## PC 16:1_20:0

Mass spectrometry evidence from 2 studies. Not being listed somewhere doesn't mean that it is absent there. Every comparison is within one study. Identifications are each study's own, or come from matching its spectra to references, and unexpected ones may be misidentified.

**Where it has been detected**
  MCF-7 cells (Homo sapiens)  1 study
  T-47D cells (Homo sapiens)  1 study
  A549 cells (Homo sapiens)  1 study

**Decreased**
  giredestrant (7 days) vs DMSO — human MCF-7 breast cancer cells — 1.6x (n=4)
  giredestrant (1 nM, 7 days) vs DMSO — human MCF-7 breast cancer cells — 1.6x (n=4)
  giredestrant plus palbociclib (7 days) vs DMSO — human MCF-7 breast cancer cells — 1.9x (n=4)
  giredestrant (1 nM, 7 days) vs DMSO — human T-47D breast cancer cells — 1.6x (n=4)
  giredestrant plus palbociclib (7 days) vs DMSO — human T-47D breast cancer cells — 1.9x (n=4)